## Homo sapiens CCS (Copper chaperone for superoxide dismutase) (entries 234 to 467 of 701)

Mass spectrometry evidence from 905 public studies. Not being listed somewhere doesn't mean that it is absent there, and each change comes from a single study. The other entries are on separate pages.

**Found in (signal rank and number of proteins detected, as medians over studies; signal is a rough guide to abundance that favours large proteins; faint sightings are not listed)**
* metastatic pancreatic ductal adenocarcinoma tumor — no. 2400 of 7000 (1 study)
* AGS cells — no. 2100 of 5300 (3 studies, 2000 to 2500)
* thyroid gland — no. 1900 of 4100 (2 studies, 1600 to 2100)
* tear fluid — no. 1600 of 3100 (3 studies, 900 to 2000)
* air-liquid interface bronchial epithelial cultures (Homo sapiens with Rhinovirus C) — no. 1300 of 1900 (1 study)
* H9 embryonic stem cells — no. 2000 of 4600 (1 study)
* tumor — no. 2300 of 6200 (1 study)
* LS174T cells — no. 2000 of 4700 (2 studies, 1800 to 2300)
* carotid atherosclerotic plaque — no. 2000 of 4400 (1 study)
* prefrontal cortex — no. 2100 of 5100 (2 studies, 1100 to 3200)
* cholangiocytes — no. 2600 of 7500 (1 study)
* endometrium — no. 1900 of 4000 (1 study)
* SK-MEL-2 cells — no. 2400 of 6600 (1 study)
* OVCAR-8 cells — no. 2400 of 6300 (2 studies, 510 to 4200)
* neurons — no. 2300 of 5800 (1 study)
* A549 cells (Homo sapiens with Influenza A virus) — no. 2500 of 7100 (4 studies, 2400 to 4500)
* tonsil — no. 2100 of 5000 (1 study)
* hepatocyte spheroids — no. 1700 of 3100 (2 studies, 1500 to 1800)
* K562 cells — no. 2400 of 6500 (18 studies, middle half 1400 to 3300)
* coronary artery endothelial cells — no. 2100 of 4800 (2 studies, 1600 to 2600)
* OE19 cells — no. 1700 of 3200 (1 study)
* A549 cells (Homo sapiens with Influenza B virus) — no. 2200 of 5300 (1 study)
* RPE1 cells — no. 2000 of 4600 (3 studies, 1500 to 3000)
* LGG275 astrocytoma cells — no. 2200 of 5300 (1 study)
* Calu-3 cells (Homo sapiens with Severe acute respiratory syndrome coronavirus 2) — no. 2600 of 7400 (3 studies, 2200 to 3700)
* infected red blood cells (Plasmodium falciparum with Homo sapiens) — no. 1300 of 1900 (1 study)
* mitral valve — no. 1600 of 3000 (1 study)
* rectal cancer — no. 1900 of 4000 (1 study)
* CD8+ T cells — no. 1500 of 2400 (2 studies, 1400 to 1600)
* adipose tissue mast cells — no. 1600 of 3000 (1 study)
* pericytes — no. 2400 of 6500 (1 study)
* BJ-5ta cells — no. 2400 of 6400 (1 study)
* gingival fibroblasts (Homo sapiens with Human alphaherpesvirus 1) — no. 2200 of 5200 (1 study)
* peripheral blood leukocytes — no. 1900 of 4100 (1 study)
* left ventricle myocardium — no. 1600 of 2700 (1 study)
* brain microvascular endothelial cells — no. 2100 of 4900 (5 studies, 1400 to 2300)
* HPAF-II cells — no. 2100 of 4900 (1 study)
* induced regulatory T cells — no. 1800 of 3500 (1 study)
* CD4+ T cells — no. 2700 of 7700 (3 studies, 1500 to 4400)
* HepG2 cells — no. 2400 of 6400 (18 studies, middle half 1600 to 2800)
* naive T cells — no. 2200 of 5400 (1 study)
* QBI-293 cells — no. 2600 of 7000 (1 study)
* mesenchymal stem cells — no. 2700 of 7500 (1 study)
* astrocytes — no. 1900 of 4000 (3 studies, 1600 to 3600)
* 22Rv1 cells — no. 2300 of 5400 (6 studies, 1400 to 4900)
* epidermis of skin equivalent — no. 1900 of 3700 (1 study)
* IMR-90 cells — no. 2700 of 7500 (1 study)
* skin-derived mast cells — no. 2000 of 4100 (1 study)
* LS180 cells — no. 3200 of 11000 (1 study)
* Burkitt lymphoma tumor — no. 2200 of 4900 (1 study)
* white matter — no. 1900 of 3600 (1 study)
* dermal microvascular endothelial cells — no. 2500 of 6700 (2 studies, 2200 to 2900)
* induced hepatocytes — no. 2400 of 5900 (1 study)
* memory T cells — no. 2300 of 5500 (1 study)
* HEK293 cells — no. 2600 of 7100 (28 studies, middle half 2000 to 3200)
* embryonic stem cells — no. 2800 of 8100 (4 studies, 1400 to 3200)
* Capan-2 cells — no. 2200 of 4900 (1 study)
* induced pluripotent stem cells — no. 2800 of 7700 (14 studies, middle half 2500 to 3400)
* microglia — no. 2700 of 7200 (1 study)
* colon goblet cells — no. 2600 of 6800 (1 study)
* embryoid bodies — no. 2700 of 7200 (1 study)
* perirhinal cortex — no. 2200 of 4900 (1 study)
* MV4-11 cells — no. 2600 of 6700 (5 studies, 2000 to 3200)
* intestinal organoid monolayers (Homo sapiens with microbial community) — no. 2500 of 6300 (1 study)
* LX-2 cells — no. 2700 of 7300 (2 studies, 1600 to 3900)
* A549-ACE2 cells (Homo sapiens with Severe acute respiratory syndrome-related coronavirus) — no. 2400 of 5700 (1 study)
* KGN cells — no. 2100 of 4200 (2 studies, 1900 to 2300)
* dermal fibroblasts — no. 2300 of 5300 (6 studies, 1300 to 2500)
* DLD-1 cells — no. 2600 of 6800 (4 studies, 2300 to 3000)
* esophagus — no. 2200 of 4600 (4 studies, 1500 to 3500)
* Huh7 cells (Homo sapiens with Severe acute respiratory syndrome coronavirus 2) — no. 2500 of 5900 (2 studies, 2000 to 2900)
* thyroid — no. 1500 of 2200 (1 study)
* ME-1 cells — no. 2500 of 5800 (1 study)
* HEK293T cells — no. 2600 of 6300 (28 studies, middle half 2300 to 3200)
* MCF7 and T47D cells — no. 2800 of 7400 (1 study)
* A549-ACE2 cells (Homo sapiens with Severe acute respiratory syndrome coronavirus 2) — no. 2500 of 5700 (3 studies, 2300 to 3400)
* SK-MEL-147 cells — no. 2900 of 8000 (1 study)
* Jurkat cells — no. 2700 of 6800 (11 studies, middle half 2300 to 3200)
* lentoid bodies — no. 3000 of 8700 (1 study)
* hippocampus — no. 2100 of 4200 (3 studies, 1700 to 2300)
* midbrain organoids — no. 2600 of 6300 (1 study)
* A-498 cells — no. 2800 of 7400 (1 study)
* iPSC-derived podocytes — no. 1900 of 3400 (1 study)
* T47D cells — no. 2400 of 5200 (6 studies, 1500 to 2700)
* infrarenal aorta — no. 1600 of 2300 (1 study)
* right ventricle myocardium — no. 1700 of 2600 (1 study)
* Caco-2 cells — no. 2600 of 6000 (4 studies, 1000 to 4300)
* PC-3 cells — no. 2700 of 6600 (8 studies, middle half 2200 to 2900)
* U251 cells — no. 2500 of 5400 (3 studies, 2300 to 3700)
* JeKo-1 cells — no. 2500 of 5500 (1 study)
* Ewing sarcoma xenograft tumors (Homo sapiens with Mus musculus) — no. 2500 of 5600 (1 study)
* coronary artery smooth muscle cells — no. 2000 of 3600 (2 studies, 1400 to 2600)
* testis — no. 2100 of 3900 (2 studies, 1400 to 2800)
* fibroblasts (Homo sapiens with Murine respirovirus) — no. 2900 of 7300 (1 study)
* RKO cells — no. 2800 of 7100 (4 studies, 2400 to 3800)
* CD8+ T cell clones — no. 1800 of 2800 (1 study)
* HEL92.1.7 cells — no. 2600 of 5800 (1 study)
* colon — no. 2200 of 4400 (5 studies, 1900 to 3000)
* iPSC-derived neuronal cells — no. 3000 of 7600 (1 study)
* fibroblasts (Homo sapiens with human cytomegalovirus) — no. 2800 of 6600 (1 study)
* cerebellum — no. 1900 of 3100 (2 studies, 1700 to 2100)
* HFFF2 cells (Homo sapiens with Human betaherpesvirus 5) — no. 2800 of 6800 (1 study)
* iPS cells — no. 2900 of 7100 (2 studies, 2400 to 3400)
* jejunal enterocytes — no. 2700 of 6200 (1 study)
* Flp-In 293 cells — no. 3000 of 7700 (1 study)
* A549-ACE2 cells — no. 2600 of 5700 (3 studies, 2300 to 3400)
* AC16 cells — no. 2800 of 6500 (2 studies, 2400 to 3100)
* HUVEC-CS cells — no. 2600 of 5900 (1 study)
* THP-1 macrophages — no. 2500 of 5200 (6 studies, 540 to 3400)
* gastric cancer cell lines — no. 3000 of 7500 (1 study)
* pluripotent stem cell-derived neurons — no. 2200 of 4100 (1 study)
* HMC3 cells — no. 3100 of 8100 (2 studies, 2200 to 4000)
* EBC-1 cells — no. 2900 of 7100 (1 study)
* astrocytes (Homo sapiens with Human immunodeficiency virus 1 with Severe acute respiratory syndrome coronavirus 2) — no. 2600 of 5600 (1 study)
* Mast97 cells — no. 3200 of 8700 (1 study)
* low-grade serous ovarian carcinoma cell lines — no. 2600 of 5500 (1 study)
* HFFF-TERT fibroblasts (Homo sapiens with Human betaherpesvirus 5) — no. 2900 of 7000 (2 studies, 2200 to 3600)
* HAP1 cells — no. 2900 of 7100 (7 studies, 830 to 3900)
* brain — no. 2400 of 4700 (3 studies, 1000 to 2900)
* CA1 region of hippocampus — no. 2500 of 5300 (1 study)
* ChiPS4 cells — no. 2200 of 3900 (1 study)
* dorsolateral prefrontal cortex — no. 1900 of 2800 (1 study)
* placental villi (Homo sapiens with Zika virus) — no. 2000 of 3200 (1 study)
* fibroblasts — no. 2900 of 6800 (5 studies, 2300 to 4100)
* HMy2.C1R cells — no. 3100 of 7700 (1 study)
* HEK293 Flp-In cells — no. 3200 of 8400 (1 study)
* A549 cells (Homo sapiens with Severe acute respiratory syndrome coronavirus 2) — no. 2700 of 6000 (2 studies, 2700 to 2800)
* MIA PaCa-2 cells — no. 2800 of 6100 (7 studies, 2400 to 3600)
* stem cell-derived cerebral organoids — no. 2600 of 5600 (1 study)
* cardiac organoids — no. 2600 of 5200 (2 studies, 1900 to 3200)
* cortical organoids — no. 2500 of 4900 (4 studies, 1400 to 3200)
* OVSAHO cells — no. 2500 of 5000 (1 study)
* BE(2)-C cells — no. 2600 of 5400 (2 studies, 1800 to 3500)
* cervical squamous cell carcinoma cells — no. 2800 of 6300 (1 study)
* HaCaT cells — no. 3000 of 7100 (4 studies, 2400 to 3800)
* retinal pigment epithelium — no. 3000 of 7100 (1 study)
* pancreatic stroma — no. 2600 of 5300 (1 study)
* iPSC-derived midbrain progenitor cells — no. 2900 of 6700 (1 study)
* Caco-2 cells (Homo sapiens with Severe acute respiratory syndrome coronavirus 2) — no. 2500 of 5100 (4 studies, 2200 to 3000)
* BT-474 cells — no. 2700 of 5800 (4 studies, 1700 to 3700)
* activated CD4+ T cells — no. 2100 of 3400 (1 study)
* brown adipocytes — no. 2000 of 3100 (1 study)
* SK-MEL-239 cells — no. 2500 of 4700 (1 study)
* placental villi — no. 2100 of 3200 (1 study)
* T24 cells — no. 3200 of 7700 (2 studies, 3000 to 3400)
* kidney cortex — no. 2800 of 6200 (1 study)
* THP-1 cells — no. 2800 of 6100 (10 studies, middle half 2300 to 3400)
* dental pulp stem cells — no. 2400 of 4400 (1 study)
* exocrine pancreas parenchyma — no. 2800 of 5900 (1 study)
* diffuse intrinsic pontine glioma cells — no. 2300 of 3800 (1 study)
* KG-1a cells — no. 2800 of 6000 (1 study)
* HCT116 cells — no. 2800 of 6000 (20 studies, middle half 2500 to 3400)
* osteoblasts — no. 3100 of 7100 (1 study)
* hepatocyte-like cells — no. 2100 of 3300 (1 study)
* pheochromocytoma cells — no. 2200 of 3600 (1 study)
* mesangial cells — no. 3000 of 6800 (1 study)
* induced neurons — no. 3200 of 7600 (3 studies, 2300 to 3800)
* OECM-1 cells — no. 3000 of 6700 (1 study)
* patient-derived glioblastoma cells — no. 2400 of 4100 (1 study)
* blood neutrophils — no. 2400 of 4000 (6 studies, 630 to 2900)
* MOLM-13 cells — no. 3200 of 7600 (2 studies, 2900 to 3600)
* endothelial cells — no. 2400 of 4300 (1 study)
* low-density neutrophils — no. 2100 of 3100 (1 study)
* HCC1937 cells — no. 2400 of 4100 (1 study)
* cardiac fibroblasts — no. 2400 of 3900 (1 study)
* neural stem cells — no. 3400 of 8400 (2 studies, 2800 to 4000)
* stratum corneum — no. 2200 of 3500 (1 study)
* MDA-MB-231 cells — no. 2900 of 5800 (20 studies, middle half 2500 to 3300)
* brainstem — no. 2400 of 4000 (1 study)
* A375 cells — no. 2900 of 6100 (11 studies, middle half 2600 to 3700)
* heart — no. 2300 of 3600 (4 studies, 1200 to 2800)
* astrocytes (Homo sapiens with Severe acute respiratory syndrome coronavirus 2) — no. 2800 of 5600 (1 study)
* SW620 cells — no. 3100 of 6700 (4 studies, 1800 to 3900)
* NALM-6 cells — no. 3400 of 8100 (1 study)
* brainstem organoids — no. 2100 of 3000 (1 study)
* MAST109 cells — no. 3500 of 8700 (1 study)
* muscle-tendon tissue — no. 2100 of 3000 (1 study)
* SUM159PT cells — no. 2900 of 5600 (5 studies, 2600 to 4200)
* AC16 cells (Homo sapiens with Severe acute respiratory syndrome coronavirus 2) — no. 2500 of 4400 (1 study)
* pluripotent stem cells — no. 2900 of 5600 (1 study)
* CD8+ CAR-T cells — no. 3100 of 6400 (1 study)
* SK-N-BE(2) cells (Homo sapiens with Human alphaherpesvirus 3) — no. 2900 of 5600 (1 study)
* spleen — no. 2200 of 3200 (1 study)
* HFFF2 cells — no. 3200 of 6700 (1 study)
* T2 cells — no. 2600 of 4700 (1 study)
* MCF10A cells — no. 3300 of 7300 (4 studies, 2800 to 4300)
* CD4+ CAR-T cells — no. 2800 of 5100 (1 study)
* A431 cells — no. 3500 of 7900 (3 studies, 1900 to 3500)
* Kasumi-1 cells — no. 2600 of 4300 (2 studies, 2100 to 3000)
* HK-2 cells (Homo sapiens with Severe acute respiratory syndrome coronavirus 2) — no. 2600 of 4300 (1 study)
* iPSC-derived cardiac cells — no. 3200 of 6800 (1 study)
* middle temporal gyrus — no. 2200 of 3200 (1 study)
* ES-2 cells — no. 2700 of 4800 (1 study)
* CHME3 cells — no. 2400 of 3800 (1 study)
* Calu-3 cells — no. 3400 of 7400 (2 studies, 2500 to 4300)
* head and neck squamous cell carcinoma tumor — no. 3800 of 9200 (1 study)
* BT-549 cells — no. 3300 of 7000 (3 studies, 2400 to 3700)
* soleus muscle — no. 3000 of 5800 (1 study)
* KCNR cells — no. 3700 of 8700 (1 study)
* sensorimotor cortex — no. 2200 of 3200 (1 study)
* high-grade glioma — no. 2700 of 4600 (1 study)
* RC-K8 cells — no. 3500 of 7800 (1 study)
* SEM cells — no. 3600 of 8100 (1 study)
* SK-OV-3 cells — no. 2800 of 4900 (2 studies, 2500 to 3100)
* colon cancer cells — no. 3100 of 6100 (1 study)
* MDA-MB-468 cells — no. 3100 of 6200 (4 studies, 2500 to 3800)
* OKF6/TERT1 cells — no. 2600 of 4100 (1 study)
* SET-2 cells — no. 3100 of 5900 (1 study)
* Huh7 cells (Homo sapiens with MERS coronavirus) — no. 3300 of 6900 (1 study)
* ARPE-19 cells — no. 3300 of 6600 (2 studies, 2300 to 4300)
* PEO1 cells — no. 3200 of 6300 (1 study)
* SaOS-2 cells — no. 3000 of 5400 (2 studies, 2200 to 3800)
* iPSC-derived neural cells — no. 3700 of 8300 (1 study)
* OCI-AML2 cells — no. 2700 of 4400 (2 studies, 1700 to 3700)
* HL-60 cells — no. 3100 of 5700 (3 studies, 2600 to 4000)
* oral squamous cell carcinoma — no. 2700 of 4600 (1 study)
* WM239A cells — no. 3400 of 7200 (1 study)
* bone marrow mesenchymal progenitor cells — no. 2400 of 3500 (1 study)
* iPSC-derived microglia — no. 3300 of 6500 (3 studies, 1000 to 3700)
* SH-SY5Y cells — no. 3600 of 7500 (11 studies, middle half 3200 to 3900)
* GSC456 glioblastoma stem cells — no. 3400 of 7000 (1 study)
* pancreatic cancer cell lines — no. 2400 of 3500 (1 study)
* MUTZ-3 cells — no. 2700 of 4200 (1 study)
* 293T cells (Homo sapiens with Severe acute respiratory syndrome coronavirus 2) — no. 3600 of 7600 (1 study)
* MEL202 R625G-DEG cells — no. 3700 of 7900 (1 study)
* UT-7 cells — no. 3200 of 5900 (1 study)
* dermal lymphatic endothelial cells — no. 2800 of 4600 (1 study)
* OCI-AML5 cells — no. 3200 of 5900 (1 study)
* SCC13 cells — no. 2800 of 4400 (1 study)
* 143B cells — no. 2800 of 4500 (1 study)
* nasal mucosa — no. 2600 of 4000 (1 study)
* granulosa cells — no. 2800 of 4600 (2 studies, 2300 to 3400)
* OCI-Ly1 cells — no. 3700 of 7900 (1 study)
* HBEC3-KT cells — no. 2900 of 4600 (1 study)